**Sus scrofa ECHDC3 (Enoyl-CoA hydratase domain containing 3)**

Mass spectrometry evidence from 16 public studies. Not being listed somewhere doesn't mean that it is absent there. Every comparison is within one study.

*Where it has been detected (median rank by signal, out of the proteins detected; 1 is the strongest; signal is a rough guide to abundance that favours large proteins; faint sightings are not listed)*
• left ventricle | no. 740 of 5000 (1 study)
• kidney | no. 640 of 3300 (1 study)
• right ventricle | no. 790 of 5000 (1 study)
• left atrium | no. 860 of 5200 (1 study)
• liver | no. 830 of 3700 (2 studies, 400 to 1300)
• right atrium | no. 980 of 5200 (1 study)
• heart left ventricle | no. 770 of 2400 (2 studies, 750 to 800)
• glomerulus | no. 760 of 1400 (1 study)
• pancreas | no. 2300 of 6500 (2 studies, 1900 to 2800)
• heart | no. 1500 of 2400 (1 study)
• longissimus dorsi muscle | no. 2400 of 5100 (1 study)
• anterior pituitary cells | no. 2700 of 6400 (1 study)
• distal colon | no. 2100 of 3200 (1 study)
• pancreatic ductal organoids | no. 4300 of 8300 (1 study)
• endometrium | no. 3400 of 5100 (1 study)
• caudate nucleus | no. 3500 of 5100 (1 study)

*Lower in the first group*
• longissimus dorsi muscle of small-body Lijiang pigs; 6 months vs 0 months old, small-body Lijiang pigs: 1.6-fold (n=3)